Title: Fumarate reductase iron-sulfur subunit (frdB), Helicobacter pylori

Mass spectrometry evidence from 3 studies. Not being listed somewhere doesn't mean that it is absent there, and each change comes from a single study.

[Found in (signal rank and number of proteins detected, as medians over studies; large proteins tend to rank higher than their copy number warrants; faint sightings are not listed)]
cultured cells | rank 170 of 1100 (3 studies, 170 to 190)

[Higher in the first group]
trypsin shaving vs no trypsin, 20 min, unfixed cells [shaving supernatant of live Helicobacter pylori strain J99 cells]: 1.9-fold (n=4)
trypsin shaving vs no trypsin, 30 min, unfixed cells [shaving supernatant of live Helicobacter pylori strain J99 cells]: 1.6-fold (n=4)